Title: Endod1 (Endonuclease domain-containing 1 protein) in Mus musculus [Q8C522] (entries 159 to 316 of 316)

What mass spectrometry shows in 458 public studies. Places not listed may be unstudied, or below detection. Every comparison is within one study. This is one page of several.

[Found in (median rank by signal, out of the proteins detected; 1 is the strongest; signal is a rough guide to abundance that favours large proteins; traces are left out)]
• calvarial osteoblasts — no. 2700 of 4800 (1 study)
• J774A.1 cells — no. 3000 of 5900 (1 study)
• lung tumor — no. 2800 of 5000 (2 studies, 2700 to 2900)
• NCU10K cells — no. 2400 of 3600 (1 study)
• soleus muscle — no. 2800 of 5000 (3 studies, 2700 to 2900)
• cancer-associated fibroblasts — no. 3000 of 5500 (1 study)
• Hoxb8-derived neutrophils — no. 2500 of 3900 (1 study)
• bone marrow pro/pre-B cells — no. 2600 of 4200 (1 study)
• Th2 cells — no. 3500 of 7100 (1 study)
• skeletal muscle — no. 3100 of 5600 (4 studies, 810 to 3200)
• right ventricle — no. 2900 of 4900 (3 studies, 2600 to 3500)
• NIH-3T3 cells — no. 3100 of 5700 (5 studies, 2200 to 4300)
• subcutaneous adipose tissue — no. 3900 of 8700 (1 study)
• dentate gyrus granule cell layer — no. 2600 of 3700 (1 study)
• pelvis — no. 3300 of 6100 (1 study)
• posterior presomitic mesoderm — no. 3600 of 7400 (1 study)
• RAW264.7 cells — no. 3300 of 5700 (2 studies, 3200 to 3300)
• left ventricle — no. 3000 of 4900 (4 studies, 2500 to 3400)
• pancreatic cancer cells — no. 3700 of 7100 (1 study)
• cardiac outflow tract — no. 3500 of 6200 (1 study)
• liver — no. 3800 of 7200 (13 studies, middle half 3700 to 4800)
• heart left ventricle — no. 3200 of 5100 (1 study)
• immortalized bone marrow-derived macrophages — no. 3200 of 5100 (1 study)
• fibroblasts — no. 4100 of 7900 (1 study)
• pancreatic cancer organoids — no. 3300 of 5100 (1 study)
• peritoneal mast cells — no. 3200 of 4700 (1 study)
• spleen B cells — no. 3600 of 5900 (2 studies, 3600 to 3700)
• anterior presomitic mesoderm — no. 4100 of 7500 (1 study)
• NSC-34 cells — no. 3800 of 6300 (1 study)
• skin fibroblasts — no. 3500 of 5400 (1 study)
• brown adipose tissue — no. 3700 of 6000 (5 studies, 2500 to 3900)
• preosteoclasts — no. 3700 of 5600 (1 study)
• CD4+ T cells — no. 4300 of 7200 (4 studies, 2900 to 4500)
• N9 microglia — no. 4100 of 6300 (1 study)
• diaphragm — no. 4000 of 6100 (1 study)
• pancreas — no. 4500 of 7400 (2 studies, 4000 to 5100)
• somites — no. 4600 of 7500 (1 study)
• spinal cord stem cell cultures — no. 4700 of 7700 (1 study)
• testis — no. 5000 of 8400 (1 study)
• lung fibroblasts — no. 4800 of 7100 (1 study)
• B16-F10 cells — no. 5000 of 7400 (1 study)
• mammary xenograft tumor (Homo sapiens with Mus musculus) — no. 5300 of 8100 (1 study)

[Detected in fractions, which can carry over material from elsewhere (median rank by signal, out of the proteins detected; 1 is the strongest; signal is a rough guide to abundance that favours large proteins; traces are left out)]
• brain and spinal cord, myelin — no. 200 of 4400 (1 study)
• brain, extracellular vesicles — no. 200 of 2100 (3 studies, 200 to 220)
• brain, myelin — no. 200 of 1100 (2 studies, 180 to 230)
• retina, membranes — no. 430 of 4200 (1 study)
• adipocytes, extracellular vesicles — no. 280 of 1800 (1 study)
• placenta, extracellular vesicles — no. 260 of 1200 (1 study)
• lung, nuclear extract — no. 660 of 7400 (1 study)
• urinary bladder, integral membranes — no. 360 of 1800 (1 study)
• lung, extracellular vesicles — no. 480 of 2600 (1 study)
• brain microvessels, microvascular fragments — no. 920 of 9100 (1 study)
• brain, membranes — no. 610 of 3900 (3 studies, 340 to 670)
• GT1-7 cells, mitochondria — no. 600 of 3400 (1 study)
• bone marrow, membranes — no. 970 of 8500 (1 study)
• striatum, synaptosomes — no. 940 of 7800 (1 study)
• small intestinal epithelial cells, membranes — no. 860 of 6400 (1 study)
• forebrain, integral membranes — no. 520 of 1900 (1 study)
• inferior colliculus, synaptosome-enriched P2 fraction — no. 820 of 4700 (1 study)
• tail tendon, soluble fraction — no. 640 of 2600 (1 study)
• cerebellum, synaptic membranes — no. 700 of 3000 (1 study)
• brain, synaptic vesicles — no. 720 of 3100 (1 study)
• induced regulatory T cells, cell surface — no. 640 of 2400 (1 study)
• brain, synaptoneurosomes — no. 910 of 4300 (1 study)
• spinal cord, insoluble fraction — no. 900 of 3800 (1 study)
• cerebral cortex, synaptosomes — no. 1300 of 8100 (1 study)
• hippocampus, P2 membrane fraction — no. 800 of 2900 (1 study)
• hippocampus, synaptic membranes — no. 820 of 2900 (1 study)
• hippocampus, synaptosomes — no. 1100 of 5000 (3 studies, 800 to 1200)
• mesothelial cells, membranes — no. 1300 of 6000 (1 study)
• GT1-7 cells, light organelle pellet — no. 1000 of 3500 (1 study)
• hippocampus, cytosol — no. 1800 of 7800 (1 study)
• gonadal white adipocytes, culture medium — no. 1800 of 6900 (1 study)
• cerebral cortex, cytosol — no. 2100 of 8200 (1 study)
• cerebral cortex, synaptoneurosomes — no. 2100 of 8600 (1 study)

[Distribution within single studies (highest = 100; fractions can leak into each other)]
• glomerular endothelial cells 100, podocytes 45, mesangial cells 34
• brain 100, kidney 41, liver 32
• lung 100, kidney 35, spleen 7
• cultured microglia 100, microglia 47
• brain 100, kidney 40, liver 32
• brain 100, lung 78, spleen 45, stomach 45, down to heart 12
• sciatic nerve 100, dorsal spinal cord 99, dorsal root ganglion 56, paw skin 12
• fractions of 4T1 cells: 2800 g pellet 100, motile vesicles 93, blebbisomes 45, large extracellular vesicles 33, down to small extracellular vesicles 8

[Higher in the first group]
• splenic follicular B cells from mice, sorted and activated in culture with anti-IgM and IL-4 for 24 h | Myc knockout vs control | 2.1× (n=3)
• splenic CD23+ B cells from mice, purified and stimulated in vitro | TLR9 ligand added vs none, in wild-type B cells stimulated with anti-IgM and anti-CD40 | 1.4× (n=4)
• splenic CD23+ B cells from mice, purified and stimulated in vitro | TLR9 ligand added vs none, in Rock1 knockout B cells stimulated with anti-IgM and anti-CD40 | 1.5× (n=4)
• single pre-implantation mouse embryos | FOXO inhibitor vs none, both under mTOR inhibitor for 5 days | 2.9× (n=4)
• single pre-implantation mouse embryos | FOXO inhibitor vs none, both with L-carnitine under mTOR inhibitor for 5 days | 1.6× (n=5)
• cytoplasmic fraction of bone marrow cells from INR leukemic mice co-cultured with bone marrow endothelial cells | Compound 27 Elovl1 inhibitor (5 days) vs vehicle | 1.8× (n=3)
• brain of C57BL/6J mice | 4 weeks vs 1 week of age | 2.2× (n=9)
• primary CD4+ T cells from mice transduced with an empty vector | CD3/CD28 activation for 24 h vs non-stimulated, empty vector | 1.6× (n=4)
• primary CD4+ T cells from mice transduced with an empty vector | CD3/CD28 activation for 48 h vs non-stimulated, empty vector | 1.8× (n=4)
• mouse CD8 T cells activated and expanded in culture for 8 days | Dot1l knockout vs wild type | 1.5× (n=4)
• decellularized extracellular matrix of colon from mice | DSS colitis day 80 vs healthy | 3.1× (n=5)
• EpCAM+ colonic epithelial cells sorted from distal colon of C57BL/6 mice | C. rodentium-attached vs non-attached cells, wild-type infection at 6 dpi | 1.3× (n=3)
• primary cortico-hippocampal neurons from Atg16l1flox:CAG-CreTmx mice cultured in vitro | Atg16l1 knockout (tamoxifen) vs wild type (ethanol) | 1.6× (n=3)
• duodenum of adult MCPT5Cre x ST2f/f mast cell ST2 conditional knockout mice | Hpb infection (day 14) vs naive, in mast cell ST2 cKO mice | 1.8× (n=4)
• mouse embryonic fibroblasts and early iPSC colonies during reprogramming with Yamanaka factors | CYLD-deficient vs wild-type, day 3 of reprogramming | 1.9× (n=3)
• mouse EPP2 pancreatic cancer cells with doxycycline-induced Cas9 | Ctu1 knockout vs control, both DMSO | 1.7× (n=5)
• mouse EPP2 pancreatic cancer cells with doxycycline-induced Cas9 | Elp3 knockout vs control, both DMSO | 2.3× (n=5)
• mouse EPP2 pancreatic cancer cells with doxycycline-induced Cas9 | Ctu1 knockout vs control, both with 50 nM rapamycin | 2.8× (n=5)
• mouse EPP2 pancreatic cancer cells with doxycycline-induced Cas9 | Elp3 knockout vs control, both with 50 nM rapamycin | 3× (n=5); this study has 2 more such comparisons
• NP-40 soluble fraction of left ventricles of 14-17 week old mice | Rbm20 R636Q knock-in vs wild type | 1.4× (n=6)
• leukemia stem cell-enriched GFP+Kit+ bone marrow cells from mice transplanted with LSK cells transduced with an oncogene | AML1-ETO-driven vs MLL-AF9-driven leukemia | 7.3× (n=4)
• liver of mice | advanced NASH (fibrotic) vs normal | 1.7× (n=8)
• cytoplasmic fraction of livers from 3-month-old C57BL/6 mice | hepatocyte-specific Atg7 knockout vs control | 9.1×
• liver of adult male mice | fast food-mimicking diet vs low-fat diet, both at 22 °C for 24 weeks | 1.8× (n=6)
• liver of mice | high-fat diet vs normal chow diet | 1.9× (n=8)
• quiescent primary lung fibroblasts from mice, grown to confluence in culture | 32 °C vs 37 °C, both in 350 mOsm/l medium | 1.4× (n=2)
• allograft tumors of mouse melanoma cells grown in C57BL/6 mice | Ndufs4 knockout vs non-targeting control | 1.6× (n=4)
• YFP-high sorted Purkinje neurons of mice | Mfn2 knockout vs control, at 8 weeks | 1.9× (n=3)
• right ventricle of adult mice | high-fat diet, L-NAME and chronic hypoxia vs standard chow diet | 1.5× (n=4)
• testis of six-week-old male C57 mice | NHWD870 (4 mg/kg, 3 weeks) vs untreated | 1.5× (n=3)

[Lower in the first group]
• adipocyte-derived extracellular vesicles from epididymal white adipose tissue of male C57BL/6J mice, isolated by ultracentrifugation | obese vs lean mice, ultracentrifugation-isolated AdEVs | 1.6× (n=4)
• aorta arch of adult male Ldlr-/- mice | high-fat diet vs normal chow diet | 1.6× (n=5)
• aorta segments of adult male Ldlr-/- mice | angiotensin II infusion vs saline | 1.6× (n=48)
• aorta of Ldlr-deficient mice | high-fat diet vs regular chow diet, 6 months | 1.9× (n=4)
• primary B cells from mouse lymph nodes, activated in culture | LPS + IL-4 stimulation vs naive | 2.5× (n=3)
• primary B cells from mouse lymph nodes | activated vs naive | 1.6× (n=3)
• CD19+ B cells sorted from lymph nodes of adult C57BL/6 mice | LPS and IL-4 (24 h) vs naive | 1.7× (n=3)
• B cells purified from lymph nodes of adult C57BL/6 mice | anti-CD40 + IL-4 (40 h) vs naive | 2.1× (n=3)
• B cells purified from lymph nodes of adult C57BL/6 mice | anti-IgM (40 h) vs naive | 1.6× (n=3)
• B cells purified from lymph nodes of adult C57BL/6 mice | anti-IgM + anti-CD40 (40 h) vs naive | 2× (n=3)
• B cells purified from lymph nodes of adult C57BL/6 mice | anti-IgM + anti-CD40 + IL-4 (40 h) vs naive | 11× (n=3)
• B cells purified from lymph nodes of adult C57BL/6 mice | anti-IgM + IL-4 (40 h) vs naive | 14× (n=3)
• decellularized extracellular matrix of colon from mice | DSS colitis day 10 vs healthy | 1.9× (n=5)
• EpCAM+ colonic epithelial cells sorted from distal colon of C57BL/6 mice | CRM12 C. rodentium-attached cells (6 dpi) vs uninfected | 1.3× (n=3)
• mouse embryonic fibroblasts and early iPSC colonies during reprogramming with Yamanaka factors | day 3 vs day 0 of reprogramming, CYLD-deficient | 1.8× (n=3)
• neutrophils differentiated from mouse Hoxb8 cells for 4 days vs mouse Hoxb8 cell-derived progenitors, before differentiation | day 4 neutrophils vs day 0 progenitors, control cells | 1.5× (n=3)
• mini-gut organoids grown from mouse Lgr5+ intestinal stem cells in Matrigel | differentiated enterocyte-like state (Wnt inhibition with IWP-2) vs crypt-like state (Wnt stimulation with CHIR99021) | 5.7× (n=3)
• mini-gut organoids grown in Matrigel from mouse Lgr5+ intestinal stem cells | differentiated (Wnt inhibition, IWP-2) vs crypt-like (Wnt stimulation, CHIR99021) | 5.8× (n=3)
• Lgr5-high intestinal stem cells sorted from small intestinal crypts of old mice | dietary restriction vs ad libitum feeding | 1.7× (n=4)
• livers of adult female mice after 24 h fasting | hepatocyte Tsc1 knockout with RagA GTP vs wild type | 1.3× (n=4)
• primary hepatocytes isolated from liver of adult male C57BL/6NTac mice and 2D-cultured vs liver of adult male C57BL/6NTac mice | 24 h 2D culture of primary hepatocytes vs whole liver | 2.4× (n=8)
• sciatic nerve of 4-week-old male mice | spared nerve injury vs sham surgery, 14 days after | 1.5× (n=6)
• superior mesenteric artery of 14-week-old mice | smooth muscle-specific LRP1 knockout vs wild type | 2.7× (n=4)

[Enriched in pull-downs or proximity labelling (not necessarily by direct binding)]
• streptavidin pull-downs of biotinylated proteins from isolated cortical blood vessels of adult mice with astrocyte-specific AAV expression | astrocyte TurboID endfoot pull-down vs tdTomato control pull-down, both PBS-injected | 2.4× (n=3)
• streptavidin pull-downs of biotinylated proteins from isolated cortical blood vessels of adult mice with astrocyte-specific AAV expression | astrocyte TurboID endfoot pull-down vs tdTomato control pull-down, both LPS-injected | 3.8× (n=3)
• biotin-labeled proteins enriched from mouse cerebellum after in vivo photo-proximity labeling with GRID2 nanobody Nb381-DBF and labeling reagent 2 | light irradiation (100 mA) vs no light | 2.1× (n=2)

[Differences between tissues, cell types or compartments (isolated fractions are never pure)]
• extracellular vesicles from mouse 4T1 breast cancer cells | MoVes vs small EVs | 12× higher (n=3)
• extracellular vesicles from mouse 4T1 breast cancer cells | MoVes vs large EVs | 2.4× higher (n=3)
• Mus musculus | GFP-positive interneurons vs GFP-negative cells, both from sham mice | 2.6× lower (n=6)
• Mus musculus | GFP-positive interneurons vs GFP-negative cells, both sham | 3× lower (n=6)
• Mus musculus | dentate gyrus granule cells vs CA pyramidal cells | 1.9× lower (n=2)
• Mus musculus | dorsal spinal cord vs dorsal root ganglia | 1.7× higher (n=6)
• Mus musculus | kidney vs brain | 2.5× lower (n=2)
• Mus musculus nuclear extract | kidney vs liver, ZT7 | 1.9× higher (n=3)
• Mus musculus | liver vs brain | 3.1× lower (n=2)
• Mus musculus | liver vs brain | 3.2× lower (n=2)
• Mus musculus | lung vs kidney | 2.3× higher (n=3)
• Mus musculus nuclear extract | lung vs liver, ZT7 | 15× higher (n=3)
• Mus musculus nuclear extract | lung vs liver, ZT10 | 13× higher (n=3)
• Mus musculus | mesangial cells vs endothelial cells | 2.9× lower (n=5)
• Mus musculus | pDC vs cDC1 | 2.3× lower (n=4)
• Mus musculus | podocytes vs endothelial cells | 2.1× lower (n=5)
• Mus musculus T-cell blasts | TIS vs parental cell lysate | 1.7× lower (n=3)
• Mus musculus T-cell blasts | exosomes vs parental cell lysate | 1.5× lower (n=3)